== GRP2 (Putative NADPH-dependent methylglyoxal reductase GRP2) in Candida albicans ==

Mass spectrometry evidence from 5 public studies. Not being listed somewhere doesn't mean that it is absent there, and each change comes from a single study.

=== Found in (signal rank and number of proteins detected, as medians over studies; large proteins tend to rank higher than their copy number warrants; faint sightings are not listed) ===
cultured cells | no. 240 of 3600 (3 studies, 160 to 310)
bone marrow-derived macrophages (Mus musculus with Candida albicans) | no. 830 of 9300 (1 study)

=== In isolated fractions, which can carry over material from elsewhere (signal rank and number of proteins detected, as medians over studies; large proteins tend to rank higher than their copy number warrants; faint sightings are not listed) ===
biofilm, extracellular vesicles | no. 86 of 400 (1 study)